## ECL1 Extender of the chronological lifespan protein 1 in Saccharomyces cerevisiae

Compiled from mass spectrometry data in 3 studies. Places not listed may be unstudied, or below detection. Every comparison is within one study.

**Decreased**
- Zeocin vs untreated, in arp8 deletion cells — whole-cell extract of alpha-factor G1-arrested Saccharomyces cerevisiae cells — 1.6× (n=3)

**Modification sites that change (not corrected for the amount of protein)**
- S124 phosphorylation (P48235): nitrogen starvation vs exponential growth, wild type — Saccharomyces cerevisiae wild-type cells grown in synthetic dextrose complete medium — 9.7× lower (n=6)
- S19 phosphorylation (P48235): rapamycin for 1 h vs untreated, in npr1 deletion cells — Saccharomyces cerevisiae cells grown in synthetic dextrose complete medium — 2.9× lower (n=3)
- S19 phosphorylation (P48235): nitrogen starvation vs exponential growth, wild type — Saccharomyces cerevisiae wild-type cells grown in synthetic dextrose complete medium — 4.4× lower (n=6)